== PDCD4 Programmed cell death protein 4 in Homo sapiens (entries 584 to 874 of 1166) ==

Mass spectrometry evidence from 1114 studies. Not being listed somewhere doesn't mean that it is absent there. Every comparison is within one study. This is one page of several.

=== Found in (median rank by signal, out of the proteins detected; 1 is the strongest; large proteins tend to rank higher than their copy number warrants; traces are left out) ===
• left ventricle  #3000 of 5600 (4 studies, 2700 to 3300)
• SCC-25 cells  #2300 of 3300 (1 study)
• cortical organoids  #2800 of 4900 (4 studies, 1500 to 3100)
• RH36 cells  #2600 of 4300 (1 study)
• GP2d cells  #3200 of 6200 (1 study)
• NCI-H1650 cells  #2300 of 3300 (1 study)
• iPSC-derived neurons  #3500 of 7500 (4 studies, 1900 to 4000)
• A549-hACE2 cells (Homo sapiens with Severe acute respiratory syndrome coronavirus 2)  #3300 of 6700 (1 study)
• Mast97 cells  #3800 of 8700 (1 study)
• BT-20 cells  #2600 of 4000 (1 study)
• A549 cells (Homo sapiens with Simian adenovirus Y25 with Severe acute respiratory syndrome coronavirus 2)  #3300 of 6400 (1 study)
• K029A cells  #3400 of 6600 (1 study)
• N/TERT-1 keratinocytes  #3500 of 6900 (1 study)
• iPSC-derived astrocytes (Homo sapiens with JC polyomavirus)  #3600 of 7600 (1 study)
• Huh7 cells  #3600 of 7400 (8 studies, middle half 2400 to 4100)
• KCNR cells  #3900 of 8700 (1 study)
• iPSC-derived macrophages  #3100 of 5300 (3 studies, 1900 to 3300)
• A549-ACE2 cells (Homo sapiens with Severe acute respiratory syndrome coronavirus 2)  #3200 of 5700 (2 studies, 2300 to 4000)
• LX-2 cells  #3600 of 7300 (2 studies, 2300 to 4900)
• HCCLM3 cells  #3200 of 5800 (1 study)
• cerebellum  #2600 of 3700 (1 study)
• low-grade serous ovarian carcinoma cell lines  #3200 of 5500 (1 study)
• induced pluripotent stem cells  #3800 of 7800 (13 studies, middle half 2100 to 4000)
• IMR-90 cells  #3700 of 7500 (1 study)
• heart left ventricle  #3600 of 6800 (2 studies, 3400 to 3700)
• colon cancer cells  #3400 of 6100 (1 study)
• Huh7 cells (Homo sapiens with Severe acute respiratory syndrome coronavirus 2)  #3800 of 7600 (1 study)
• monocyte-derived macrophages  #3300 of 5800 (3 studies, 2800 to 3900)
• MAST109 cells  #4100 of 8700 (1 study)
• SCC13 cells  #2900 of 4400 (1 study)
• BLM cells  #3900 of 7700 (1 study)
• EGI-1 cells  #3300 of 5800 (1 study)
• SW480 cells  #3800 of 7400 (6 studies, 2100 to 4300)
• astrocytes (Homo sapiens with Human immunodeficiency virus 1 with Severe acute respiratory syndrome coronavirus 2)  #3300 of 5600 (1 study)
• HaCaT cells (Homo sapiens with Human alphaherpesvirus 1)  #3400 of 5800 (1 study)
• Calu-3 cells  #3800 of 7400 (2 studies, 3000 to 4700)
• astrocytes (Homo sapiens with Severe acute respiratory syndrome coronavirus 2)  #3400 of 5600 (1 study)
• induced neurons  #4000 of 7600 (3 studies, 3000 to 4100)
• left atrium  #3300 of 5300 (1 study)
• A431 cells  #4100 of 7900 (3 studies, 1700 to 4400)
• prefrontal cortex  #4300 of 8500 (1 study)
• myocardium  #3600 of 6000 (1 study)
• interventricular septum  #3500 of 5400 (1 study)
• PEO1 cells  #3700 of 6300 (1 study)
• NT2-D1 cells  #3300 of 5000 (1 study)
• WM239A cells  #4000 of 7200 (1 study)
• OV231 cells  #4100 of 7200 (1 study)
• DU145 cells  #3800 of 6200 (2 studies, 3500 to 4000)
• HEK293T cells (Homo sapiens with Severe acute respiratory syndrome coronavirus 2)  #3500 of 5200 (1 study)
• germinal vesicle oocytes  #3800 of 6000 (1 study)
• Huh7 cells (Homo sapiens with MERS coronavirus)  #4100 of 6900 (1 study)
• SW1990 cells  #4200 of 7000 (1 study)
• temporal cortex  #3700 of 5300 (1 study)
• SNU-C5 cells  #4500 of 8000 (1 study)
• SNU-C5 cells (Homo sapiens with Escherichia coli)  #4800 of 9100 (1 study)
• pluripotent stem cells  #3800 of 5600 (1 study)
• fibroblasts (Homo sapiens with Human betaherpesvirus 5)  #4200 of 6900 (1 study)
• 1BR3-hTERT cells  #4400 of 7400 (1 study)
• A549 cells (Homo sapiens with Influenza A virus)  #4900 of 8800 (2 studies, 4700 to 5000)
• Calu-3 cells (Homo sapiens with Severe acute respiratory syndrome coronavirus 2)  #4500 of 7400 (3 studies, 3100 to 4800)
• liver spheroids  #4100 of 5900 (1 study)
• PANC-1 cells  #5000 of 8400 (3 studies, 4400 to 5700)
• cholangiocytes  #4800 of 7500 (1 study)

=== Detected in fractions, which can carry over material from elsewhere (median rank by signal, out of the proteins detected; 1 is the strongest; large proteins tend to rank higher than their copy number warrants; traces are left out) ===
• stomach, ultrafiltrate below 10 kDa  #220 of 1700 (1 study)
• HEK293 cells, soluble fraction  #550 of 4300 (1 study)
• angular gyrus, sarkosyl-insoluble fraction  #770 of 4000 (1 study)
• HCT116 cells, cytoplasm  #750 of 3200 (1 study)
• KE-37 cells, centrosomes  #740 of 3000 (1 study)
• HEK293F cells, cytoplasm  #1000 of 5700 (1 study)
• HEK293 cells, cytosol  #810 of 3500 (1 study)
• HEK293F cells, nucleus  #1000 of 5100 (1 study)
• KG-1a cells, SMA-resistant membranes  #770 of 2700 (1 study)
• Jurkat cells, extracellular vesicles  #1000 of 4600 (1 study)
• cerebral cortex, microvessels  #1300 of 6100 (1 study)
• plasma cells, cell surface  #1000 of 3500 (1 study)
• HBEC34-KT cells, culture medium  #1300 of 5000 (1 study)
• LAPC-4 cells, extracellular vesicles  #1600 of 5600 (1 study)
• engineered vascular tissue, ECM-enriched extract (guanidine)  #2100 of 7800 (1 study)

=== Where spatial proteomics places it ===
• proteasome  U2OS cells, A549 cells

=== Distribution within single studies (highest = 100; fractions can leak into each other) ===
• haematopoietic and lymphoid cancer cell lines 100, large intestine cancer cell lines 51, pleura cancer cell lines 42, biliary tract cancer cell lines 41, down to central nervous system cancer cell lines 19
• HCC1187 cells 100, LCC2 cells 97, HCC1569 cells 78, HCC70 cells 64, down to HCC1937 cells 30
• T47D cells 100, HCC1419 cells 48, HCC1143 cells 29, MDA-MB-157 cells 24, down to HCC38 cells 16
• HCC2157 cells 100, HCC1599 cells 66, SUM185PE cells 52, MDA-MB-453 cells 47, down to MDA-MB-468 cells 23
• Kupffer cells 100, liver sinusoidal endothelial cells 82, hepatocytes 12
• embryoid bodies 100, foreskin fibroblasts 98, induced pluripotent stem cells 46
• embryoid bodies 100, foreskin fibroblasts 48, embryonic stem cells 41
• embryoid bodies 100, foreskin fibroblasts 42, embryonic stem cells 34
• SET-2 cells 100, OCI-AML5 cells 78, Kasumi-1 cells 73, OCI-AML2 cells 70, down to RS4;11 cells 15
• A375 cells 100, RPMI-7951 cells 80, SH-4 cells 72, SK-MEL-1 cells 67, down to SK-MEL-3 cells 20
• MN-60 cells 100, TALL-104 cells 59, 380 cells 57, COG-LL-394h cells 51, down to Jurkat cells 14
• COR-L24 cells 100, KYSE-270 cells 63, TT cells 38, SU.86.86 cells 10
• Jurkat cells 100, HEK293T cells 68, SK-N-AS cells 62, CAL-33 cells 33
• stromal vascular fraction 100, white adipose tissue 73, adipocytes 42
• HEK293T cells 100, U2OS cells 72, RPE1 cells 65, HCT116 cells 45
• Hep3B cells 100, HuH-1 cells 94, HepG2 cells 69, SNU-182 cells 39, down to HuH-6 cells 13
• K562 cells 100, SK-MEL-2 cells 79, NCI-H1975 cells 70, MCF7 cells 66, down to A431 cells 31
• U266 cells extracellular vesicles 100, H929 cells extracellular vesicles 2, MM.1S cells extracellular vesicles 2
• Panc 10.05 cells 100, HPAC cells 63, MIA PaCa-2 cells 35, AsPC-1 cells 30, down to PANC-1 cells 8
• Jurkat cells 100, LNCaP cells 87, HEK293 cells 40, K562 cells 28, down to A549 cells 2
• Hep3B cells 100, HuH-1 cells 94, PH5CM-LTb1 cells 78, HepG2 cells 69, down to Huh-6 cells 13
• NCI-H1437 cells culture medium 100, NCI-H1975 cells culture medium 69, NCI-H23 cells culture medium 35
• OVSAHO cells 100, NIH:OVCAR-3 cells 50, IGROV1 cells 49, ES-2 cells 48, down to CaOV3 cells 17
• gastric tumor tissue immune cells 100, gastric tumor tissue 36, gastric tumor stroma 34
• MOLM-16 cells 100, NOMO-1 cells 42, K562 cells 27
• MCF10A cells 100, MDA-MB-231 cells 8, BT-549 cells 5

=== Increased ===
• human 1BR3-hTERT immortalized fibroblasts; 6 Gy irradiation (48 h) vs untreated, in PBRM1 knockout cells: 3.4x (n=2)
• human A375 melanoma cells; 12 h vs 0 h in culture, untreated: 1.4x (n=3)
• human A375 melanoma cells; A922500 (DGAT1 inhibitor, 72 h) vs untreated: 1.9x (n=3)
• human A375 melanoma cells; gemcitabine (20 nM, 24 h) vs untreated: 1.6x (n=3)
• human A375 melanoma cells; vemurafenib (24 h) vs untreated: 2.5x (n=3)
• human A431 epidermoid carcinoma cells; gefitinib (48 h) vs untreated, both with control siRNA: 1.8x (n=3)
• human A431 epidermoid carcinoma cells; gefitinib (48 h) vs untreated, both with BCL6 siRNA: 1.5x (n=3)
• human A549 lung adenocarcinoma cells; dexamethasone (1 µM, 48 h) vs untreated: 1.5x (n=4)
• human A549 lung carcinoma cells; PRDX6 knockdown vs control siRNA: 1.9x (n=3)
• human A549 lung carcinoma cells; 4 Gy ionizing radiation vs unirradiated, both control siRNA: 1.8x (n=3)
• human A549 lung carcinoma cells; PRDX6 knockdown vs control siRNA, both with 4 Gy ionizing radiation: 1.7x (n=3)
• chromatin fraction of human BLaER1 cells; 24 h after induction vs uninduced, both DMSO vehicle: 5.9x (n=3)
• large extracellular vesicles isolated from blood plasma of healthy adults; 7 days storage vs immediate processing, citrate tube: quantified only in Citrate 7 d (n=3)
• primary human brain microvascular endothelial cells expanded in culture; 100 µM paraquat (24 h) vs untreated: 1.6x (n=3)
• human cerebral organoids derived from stem cells; day 25 vs day 0 of differentiation: 1.7x (n=4)
• human cerebral organoids derived from stem cells; day 43 vs day 0 of differentiation: 1.5x (n=4)
• primary human intrahepatic cholangiocytes grown in culture; 1 µM Compound X (18 h) vs DMSO vehicle: 1.6x (n=3)
• primary human intrahepatic cholangiocytes grown in culture; 3 µM Compound X (18 h) vs DMSO vehicle: 1.6x (n=3)
• primary human coronary artery endothelial cells cultured for 7 days; 1% O2 vs 20% O2 for 7 days: 1.7x (n=5)
• cultured human cells; covalent PIN1 inhibitor CL41 vs DMSO: 1.5x (n=2)
• cultured human cells (FamC set); Torin vs DMSO: 3.6x (n=4)
• cultured human cells (FamB set); Torin vs DMSO: 2.6x (n=4)
• human cultured cells; cysteine vs untreated: 1.8x (n=3)
• human neural stem cells differentiated in culture for 14 days vs human neural stem cells in culture; 14 days of differentiation (PBS) vs undifferentiated: 1.8x (n=3)
• embryoid bodies differentiated from human hi12 iPSCs vs human hi12 induced pluripotent stem cells; embryoid bodies vs iPSCs: 2.1x (n=3)
• embryoid bodies differentiated from human H9 embryonic stem cells vs human H9 embryonic stem cells; embryoid body differentiation vs undifferentiated stem cells: 2.4x (n=3)
• embryoid bodies differentiated from human HS980 embryonic stem cells vs human HS980 embryonic stem cells; embryoid body differentiation vs undifferentiated stem cells: 2.9x (n=3)
• human EW-1 Ewing sarcoma cells with doxycycline-inducible EWSR1-FLI1 shRNA; doxycycline-induced EWSR1-FLI1 knockdown vs untreated: 2.4x (n=3)
• human HaCaT keratinocyte cells transduced with lentiviral shRNA; filaggrin shRNA knockdown vs scrambled shRNA control: 1.9x (n=4)
• human HCT116 cells with auxin-inducible degron-tagged UPF1; auxin-induced UPF1 depletion (15 h) vs DMSO: 2.3x (n=5)
• human HCT116 cells with auxin-inducible degron-tagged UPF1; auxin-induced UPF1 depletion (18 h) vs DMSO: 2.5x (n=5)
• human HCT116 cells with auxin-inducible degron-tagged UPF1; auxin-induced UPF1 depletion (24 h) vs DMSO: 1.7x (n=4)
• crude chromatin fraction of human HEK293 cells; heat shock vs control: 2x (n=3)
• crude chromatin fraction of human HEK293 cells; heat shock followed by recovery vs control: 1.8x (n=3)
• human HEK293 cells; MRPS27 knockout vs wild type: 2.7x (n=4)
• human hematopoietic stem cells cultured ex vivo; day 11 vs day 7 of culture: 1.8x (n=4)
• hepatic progenitor cells (day 9 of differentiation) derived from human embryonic stem cells; HNF4A DNA-binding domain deletion vs wild type, at day 9: 4.8x (n=4)
• immature hepatocytes (day 16 of differentiation) derived from human embryonic stem cells; HNF4A DNA-binding domain deletion vs wild type, at day 16: 1.7x (n=4)
• human HFFF-TERT fibroblasts; MG132 (from 2 h after infection) vs no MG132, in vaccinia virus infection at 12 h: 1.3x (n=3)
• human HL-60 acute myeloid leukemia cells; venetoclax-azacitidine resistant subline vs parental: 1.9x (n=4)
• secreted proteins in serum-free conditioned medium of human HS-5 bone marrow stromal cells; LYN knockout vs wild type: quantified only in LYN KO (n=3)
• human HT-1080 fibrosarcoma cells; miR-940 overexpression vs control pre-miR transfection: 2.4x (n=4)
• human HT29 colorectal cancer cells; PHD2 and GSTP1 double knockout vs control: 2.5x (n=3)
• human hTERT RPE-1 retinal pigment epithelial cells; ionizing radiation-induced senescence vs proliferating cells: 2.8x (n=4)
• NP-40-insoluble fraction of human IMR90 lung fibroblasts; replicative senescent vs proliferative: 1.9x (n=4)
• NP-40-insoluble fraction of human IMR90 lung fibroblasts; replicative senescent vs proliferative, both ATP-supplemented: 1.9x (n=4)
• NP-40-soluble fraction of human IMR90 lung fibroblasts; replicative senescent vs proliferative: 1.7x (n=4)
• total lysate of human IMR90 lung fibroblasts; replicative senescent vs proliferative: 1.6x (n=4)
• proliferative early-passage human IMR90 lung fibroblasts; DMAG-17 (3 days) vs untreated: 5.3x (n=3)
• proliferative early-passage human IMR90 lung fibroblasts; serum starvation (0.01% FBS, 1 day) vs complete medium: 2x (n=3)
• proliferative early-passage human IMR90 lung fibroblasts; hydrogen peroxide (2 h, lysed 24 h later) vs untreated: 1.5x (n=3)
• human IMR90 lung fibroblasts; replicative senescent vs proliferative cells: 1.8x (n=4)
• human IMR90 lung fibroblasts; replicative senescence vs proliferative cells: 1.6x (n=4)
• induced hepatocytes differentiated from human iPSCs in culture vs human induced pluripotent stem cells; induced hepatocytes vs iPSCs, both control: 2.2x (n=5)
• H9 human embryonic stem cells differentiating into induced neurons by NGN2 induction; day 2 vs day 0 of neuronal differentiation: 3.2x (n=2)
• H9 human embryonic stem cells differentiating into induced neurons by NGN2 induction; day 4 vs day 0 of neuronal differentiation: 5.9x (n=2)
• H9 human embryonic stem cells differentiating into induced neurons by NGN2 induction; day 6 vs day 0 of neuronal differentiation: 5.1x (n=2)
• H9 human embryonic stem cells differentiating into induced neurons by NGN2 induction; day 8 vs day 0 of neuronal differentiation: 2.7x (n=2); this study has 3 more such comparisons
• human iPSC-derived cells carrying doxycycline-inducible NGN2, cultured feeder-free; day 7 of neuronal induction vs undifferentiated iPSCs: 1.7x (n=3)
• human iPSC-derived cells carrying doxycycline-inducible NGN2, cultured feeder-free; day 14 of neuronal induction vs undifferentiated iPSCs: 1.6x (n=3)
• human iPSC-derived endothelial cells vs human induced pluripotent stem cells; iPSC-derived endothelial cells (day 21) vs undifferentiated iPSCs: 2x (n=3)
• human induced pluripotent stem cells differentiated into keratinocytes in culture; day 17 of differentiation vs day 0: 3.6x (n=5)
• human KOLF2.1J iPSCs differentiated into neurons in culture; day 3 of neuronal differentiation vs undifferentiated iPSCs: 5.9x (n=5)
• human NGN3-inducible iPSC-derived neurons (NGN3m line) differentiated in culture; day 1 vs day 0 of doxycycline-induced NGN3 differentiation: 2.5x (n=3)
• human NGN3-inducible iPSC-derived neurons (NGN3m line) differentiated in culture; day 3 vs day 0 of doxycycline-induced NGN3 differentiation: 24x (n=3)
• human NGN3-inducible iPSC-derived neurons (NGN3m line) differentiated in culture; day 5 vs day 0 of doxycycline-induced NGN3 differentiation: 9.3x (n=3)
• human jejunal enteroids derived from adult stem cells; apical-out suspension culture vs Matrigel culture, both in differentiation medium for 6 days: 2.1x (n=4)
• human K029A melanoma cells; pitavastatin (24 h) vs DMSO, in BRAF-inhibitor resistant cells: 2x (n=3)
• human K029A melanoma cells; chronic BRAF-inhibitor resistant vs parental, both DMSO-treated: 1.6x (n=3)
• chronically BRAF-inhibitor adapted human K029A melanoma cells; pitavastatin (24 h) vs DMSO, in LacZ-expressing cells: 1.5x (n=3)
• human K562 cells with SNORD127 gene inactivated; PMA vs untreated, in SNORD127-inactivated cells: 1.6x (n=3)
• human K562 cells with SNORD91A gene inactivated; PMA vs untreated, in SNORD91A-inactivated cells: 1.6x (n=4)
• human K562 chronic myeloid leukemia cells and their imatinib-resistant derivative ImR; imatinib vs untreated in K562: 1.5x (n=4)
• formalin-fixed paraffin-embedded kidney transplant biopsies from patients; polyomavirus BK nephropathy vs stable graft function control: quantified only in BK nephropathy (n=5, technical repeats)
• immortalized human KM155C25 skeletal muscle satellite cells; differentiation day 1 (24 h) vs proliferating myoblasts (day -1): 2.2x (n=3)
• immortalized human KM155C25 skeletal muscle satellite cells; differentiation day 2 (48 h) vs proliferating myoblasts (day -1): 1.8x (n=3)
• immortalized human KM155C25 skeletal muscle satellite cells; differentiation day 3 (72 h) vs proliferating myoblasts (day -1): 1.6x (n=3)
• immortalized human KM155C25 skeletal muscle satellite cells; differentiation day 4 (96 h) vs proliferating myoblasts (day -1): 1.4x (n=3)
• formalin-fixed paraffin-embedded liver tissue from patients with hepatocellular carcinoma; lymphocyte-rich hepatocellular carcinoma vs adjacent normal tissue: 2x (n=13)
• human LX2 hepatic stellate cells; A-83-01 vs no inhibitor, both with TGFb: 1.9x (n=3)
• human MDA-MB-231 breast cancer cells; palbociclib (7 days) vs DMSO, in serum-containing medium: 1.9x (n=2)
• human MDA-MB-231 breast cancer cells; palbociclib (7 days) vs DMSO, serum-free medium for the last 24 h: 1.4x (n=3)
• human mesenchymal stem cells during induced adipogenic differentiation; day 2 vs day 0 of adipogenic induction, no inhibitor: 3.3x (n=3)
• human MHH-ES-1 Ewing sarcoma cells with doxycycline-inducible EWSR1-FLI1 shRNA; doxycycline-induced EWSR1-FLI1 knockdown vs untreated: 2.6x (n=3)
• human MIA PaCa-2 pancreatic cancer cells; JPH203 plus MK-2206 vs JPH203 alone: 1.6x (n=3)
• human MM.1S multiple myeloma cells; palbociclib (24 h) vs DMSO: 1.4x (n=2)
• human MM.1S multiple myeloma cells; YKL-06-102 (24 h) vs DMSO: 1.4x (n=2)
• human MM1.S multiple myeloma cells; dexamethasone vs solvent control: 1.7x (n=4)
• human MM1.S multiple myeloma cells; dexamethasone plus spironolactone 10 µM vs solvent control: 1.8x (n=4)
• human MOLM-14 acute myeloid leukemia cells; 100 nM crenolanib vs DMSO control: 1.3x (n=3)
• extracellular vesicles secreted by human MOLM-14 acute myeloid leukemia cells; 100 nM crenolanib vs DMSO control: 1.5x (n=3)
• extracellular vesicles secreted by human MOLM-14 acute myeloid leukemia cells; 10 nM crenolanib plus 50 nM HPI-1 vs DMSO control: 1.4x (n=3)
• immortalized human skeletal muscle cells (7304.1 line) in differentiation medium vs immortalized human skeletal muscle cells (7304.1 line) in proliferation medium; differentiation medium vs proliferation medium: 1.7x (n=3)
• human NB1 neuroblastoma cells; ALKAL2 with lorlatinib vs ALKAL2 alone, 24 h: 3.8x (n=2)
• human NCI-H1944 lung adenocarcinoma cells; IFN-γ (48 h) vs no IFN-γ, both with PTP4A1 siRNA: 1.3x (n=3)
• 3D neural stem cell spheroids derived from human SBAD2 iPSCs by neural induction vs human SBAD2 induced pluripotent stem cells; day 21 neural stem cells vs day 0 iPSCs: quantified only in D21 control (n=5)
• human OCI-Ly8 diffuse large B cell lymphoma cells; DOT1L inhibitor vs DMSO: 1.5x (n=4)
• human PANC-1 pancreatic cancer cells; RMC-7977 (24 h) vs DMSO: 2.5x (n=3)
• human PANC-1 pancreatic cancer cells; RMC-7977 (168 h) vs DMSO: 6.2x (n=3)
• pancreatic cells differentiated in vitro from human embryonic stem cell line HUES8; day 59 duct-like organoids vs day 13 pancreatic progenitors: 1.8x (n=3)
• human ReNcell neural stem cells differentiated into neurons; day 3 vs day 0 of neuronal induction, 2D culture: 1.4x (n=2)
• human RPE1 cells arrested in G1 with palbociclib; enlarged cells vs contact-inhibited cells, both in palbociclib for 6 days: 1.3x (n=3)
• human RWPE-1 benign prostate epithelial cells; KSFM vs MEM culture medium in RWPE-1 cells: 1.6x (n=3)
• human SH-SY5Y neuroblastoma cells; differentiation for 10 days vs undifferentiated, wild type: 1.9x (n=3)
• human SK-HEP-1 hepatocellular carcinoma cells; 3D culture vs 2D culture: 1.6x (n=4)
• human SK-MEL-239 BRAF V600E melanoma cells; KSR1 knockout vs parental: 5.4x (n=3)
• human pluripotent stem cells differentiating into cerebral organoids; 4 days vs 0 min of differentiation: 1.7x (n=4)
• human pluripotent stem cells differentiating into cerebral organoids; 8 days vs 0 min of differentiation: 2x (n=4)
• human SW1222 colorectal cancer cells; hypoxia vs normoxia, both at pH 7.4: 1.8x (n=3)
• human SW620 colorectal adenocarcinoma cells vs human SW480 colorectal adenocarcinoma cells; SW620 vs SW480 cells: 1.5x (n=3)
• human SW620 colorectal adenocarcinoma cells; Pladienolide B (1.5 nM, 48 h) vs untreated: 1.6x (n=3)
• human T-5H-FC#1 myxoid liposarcoma model cells transduced with lentiviral shRNA, grown as adherent monolayer cultures; GPX1 shRNA knockdown vs non-targeting control shRNA: 4.4x (n=3)
• laser-microdissected grey matter of temporal cortex from human post-mortem brain; semantic dementia vs non-demented controls: 1.6x (n=22)
• culture supernatant of human THP-1 cells; TNF plus cycloheximide (4 h) vs before treatment: 1.8x (n=4)
• human TOV-112D ovarian cancer cells treated with transfection reagent; tRNALeu(TAA) transfection vs no tRNA, both with 100 nM camptothecin: 1.6x (n=3)
• human naive pluripotent stem cells differentiated in 2D culture toward trophectoderm; 2% DMSO vs N2B27 medium without DMSO: 2.1x
• human U251 glioblastoma cells; 10 µM L41 (72 h) vs untreated: 1.5x (n=3)
• human U251 glioblastoma cells carrying doxycycline-inducible shRNA; DYRK1A knockdown (doxycycline 72 h) vs same cells without doxycycline: 1.8x (n=3)
• extracellular vesicles from human U266 multiple myeloma cells vs extracellular vesicles from human MM.1s multiple myeloma cells; U266 EVs vs MM.1s EVs: 45x (n=3)
• human U2OS osteosarcoma cells; Nutlin-3a (24 h) vs DMSO, in parental cells: 1.6x (n=10)
• human U-2 OS osteosarcoma cells; CPSF6 knockdown vs non-silencing control, both at 37 °C: 2.4x (n=4)
• human U-2 OS osteosarcoma cells; CPSF6 knockdown vs non-silencing control, both at 32 °C: 1.6x (n=4)
• human U-2 OS osteosarcoma cells; CPSF6 knockdown vs non-silencing control, both at 39 °C: 2.1x (n=4)
• human VCaP prostate cancer cells after 2 days in hormone-deprived medium; 1 nM R1881 for 14 h vs DMSO: 1.8x (n=3)
• human VCaP prostate cancer cells after 2 days in hormone-deprived medium; 1 nM R1881 for 28 h vs DMSO: 2.1x (n=3)

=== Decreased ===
• human 22Rv1 prostate cancer cells vs human RWPE-1 benign prostate epithelial cells; 22Rv1 prostate cancer cells vs benign RWPE-1 cells, both in MEM: 2.5x (n=3)
• human 22Rv1 prostate cancer cells expressing CRISPRi; PTGES3 CRISPRi knockdown vs control sgRNA: 2.2x (n=3)
• human A375 melanoma cells; auranofin vs untreated control: 2.4x (n=3)
• human A375 melanoma cells; riboflavin-deficient vs 1 µM riboflavin medium, 144 h: 1.5x (n=5)
• BRAF-inhibitor-resistant human A375R melanoma cells selected with PLX4032; CR-1-31-B (10 nM, 36 h) vs DMSO: quantified only in A375R DMSO (n=4)
• human A549 lung epithelial cells; A. baumannii outer membrane vesicles (100 μg/ml, 3 h) vs PBS: 1.6x (n=5)
• human A549-ACE2 cells; SARS-CoV-2 infection (6 h) vs mock: 2x (n=4)
• human A549-ACE2 cells; SARS-CoV-2 infection (24 h) vs mock: 3x (n=4)
• human A549-ACE2 cells; tubercidin vs DMSO, SARS-CoV infected: 1.5x (n=4)
• human A549-ACE2 cells; SARS-CoV-2 infection (24 h) vs uninfected: 2.5x (n=2)
• human A549-hACE2 cells; SARS-CoV-2 infection vs mock infection, both with DMSO: 1.5x (n=2)
• ascending colon biopsies from pediatric patients; ulcerative colitis affected area vs control: 2.3x (n=30)
• human ASC/TERT1 adipose-derived mesenchymal stem cells carrying an empty vector; osteogenic induction for 14 days vs growth medium (day 0), mock control cells: 2.1x (n=3)
• human ASC/TERT1 adipose-derived mesenchymal stem cells carrying a control shRNA vector; osteogenic induction for 14 days vs growth medium (day 0), control shRNA cells: 1.8x (n=3)
• primary B cells isolated from human peripheral blood and cultured; EBV infection (2 days) vs uninfected: 1.6x (n=3)
• primary B cells isolated from human peripheral blood and cultured; EBV infection (4 days) vs uninfected: 1.8x (n=3)
• primary B cells isolated from human peripheral blood and cultured; EBV infection (7 days) vs uninfected: 2x (n=3)
• primary B cells isolated from human peripheral blood and cultured; EBV infection (14 days) vs uninfected: 2.1x (n=3)
• primary B cells isolated from human peripheral blood and cultured; EBV infection (28 days) vs uninfected: 2.1x (n=3)
• sorted CD14++CD16- classical blood monocytes of adults; ARDS vs healthy control: 3.9x (n=4)
• primary human brain microvascular endothelial cells; paraquat (100 µM, 24 h) vs untreated: 4.5x (n=3)
• primary human brain microvascular endothelial cells grown in culture; 50 µM morphine (24 h) vs untreated: 1.7x (n=3)
• primary human brain microvascular endothelial cells grown in culture; 100 µM morphine (24 h) vs untreated: 1.6x (n=3)
• brain organoids derived from human induced pluripotent stem cells; prototypic OROV BeAn infection vs mock: 5.1x (n=3)
• brain organoids derived from human induced pluripotent stem cells; novel reassortant OROV infection vs mock: 3.8x (n=3)
• primary normal human bronchial epithelial cells (NHBE) grown in culture; SARS-CoV-2 infection vs mock, both vehicle-treated: 2.3x (n=6)
• human BT-549 breast cancer cells vs human MCF-10A breast epithelial cells; BT-549 triple-negative breast cancer cells vs non-tumorigenic MCF-10A cells: 18x (n=9)
• human BxPC-3 pancreatic ductal adenocarcinoma cells; RS-35d (20 µM, 24 h) vs DMSO vehicle: 4.2x (n=3)
• human Caco-2 cells; TNFa-mix vs untreated: 2.5x (n=6)
• human Calu-3 lung adenocarcinoma cells; alpha variant SARS-CoV-2 (3 days) vs not infected: 1.3x (n=3)
• human Calu-3 lung adenocarcinoma cells; ancestral SARS-CoV-2 (7 days) vs UV-inactivated ancestral virus: 1.5x (n=3)
• human Calu-3 lung adenocarcinoma cells; ancestral SARS-CoV-2 (7 days) vs not infected: 1.5x (n=3)
• human Calu-3 lung adenocarcinoma cells; alpha variant SARS-CoV-2 (7 days) vs not infected: 1.9x (n=3)
• human CD4+ T cells isolated from peripheral blood; anti-CD3/CD28 activation (12 h) vs unstimulated: 2.8x (n=3)
• choroid plexus organoids grown from a human stem cell line; 1% O2 for 24 h then 24 h normoxia vs healthy normoxia: 2.4x (n=9)
• primary chronic lymphocytic leukemia B cells from peripheral blood of patients, cultured ex vivo; 96 h after BCR stimulation vs before stimulation: 1.8x (n=6)
• formalin-fixed paraffin-embedded tissue from colorectal cancer patients; primary colorectal cancer tumour vs normal colon tissue: 2.5x (n=16)
• colon tissue from colorectal cancer patients; colorectal cancer tumor vs adjacent normal tissue: 1.8x (n=45)
• human colon cancer epithelial cells in culture; PCM554 vs control: 1.6x (n=3)
• colorectal carcinoma tissue vs colorectal adenoma tissue; colorectal cancer vs adenoma: 1.6x (n=30)
• colorectal adenocarcinoma tissue of colorectal cancer patients vs colonic mucosa of colorectal cancer patients; colorectal adenocarcinoma vs matched benign colonic mucosa: 2.4x (n=15)
• human CRL-1620 brain cancer cells; Plasmax vs DMEM culture medium: quantified only in DMEM (n=3)
• cultured human cells; STM METTL3 inhibitor vs DMSO: 1.3x (n=4)
• human neocortex-derived neuroepithelial stem cell cultures; 30 days of differentiation vs undifferentiated stem cells: 2.4x (n=3)
• human neocortex-derived neuroepithelial stem cell cultures; 60 days of differentiation vs undifferentiated stem cells: 3.1x (n=3)
• human neocortex-derived neuroepithelial stem cell cultures; 90 days of differentiation vs undifferentiated stem cells: 3.4x (n=3)
• human neocortex-derived neuroepithelial stem cell cultures; 120 days of differentiation vs undifferentiated stem cells: 2.7x (n=2)
• human DU145 prostate cancer cells; menadione vs untreated: 1.6x (n=4)
• pan-cytokeratin-positive keratinocytes laser-microdissected from FFPE skin biopsies of people; toxic epidermal necrolysis vs healthy skin: 4.5x (n=5)
• FACS-sorted erythroid cells from in vitro differentiation of human CD34+ hematopoietic stem and progenitor cells; polychromatophilic stage vs late basophilic stage: 1.9x (n=4)
• FACS-sorted erythroid cells from in vitro differentiation of human CD34+ hematopoietic stem and progenitor cells; orthochromatic stage vs polychromatophilic stage: 3.1x (n=4)
• microdissected parenchymal regions of pancreas from pancreatic ductal adenocarcinoma patients; neoplastic parenchyma vs histologically healthy acinar parenchyma: 4.2x (n=9)
• human fibroblast cells; Sendai virus (8 h) vs uninfected: 1.4x (n=2)
• human GSC456 glioblastoma stem cells; YRDC knockdown vs control knockdown, both in high threonine medium: 1.3x (n=4)
• human HCT116 colorectal cancer cells; BRG1 knockout after 8 months vs early time point: 2.1x (n=2)
• human HCT116 cells; indisulam (24 h) vs DMSO: 2.1x (n=6)
• human HEK293 Flp-In T-REx cells with tetracycline-induced KRAS-APEX2 fusion; KRAS G13D vs wild-type KRAS expression: 1.9x (n=3)
• human HEK293 cells; BI03058451 (1 µM, 24 h) vs DMSO: 4.3x (n=3)
• human HEK293 cells; cycloheximide (100 µg/ml, 24 h) vs DMSO: 4.2x (n=3)
• human HEK293 cells; CC-885 (1 µM, 24 h) vs DMSO: 3.8x (n=3)
• human HEK293 cells; ATP5F1B knockout vs wild type: 1.9x (n=3)